LOC551005, Phosphotransferase in Apis mellifera

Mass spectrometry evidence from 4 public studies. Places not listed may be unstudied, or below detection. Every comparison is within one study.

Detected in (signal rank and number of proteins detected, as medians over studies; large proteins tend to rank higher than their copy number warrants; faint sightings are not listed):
whole body [rank 39 of 1700 (1 study)]
sperm [rank 52 of 1800 (2 studies, 29 to 75)]
venom [rank 46 of 75 (1 study)]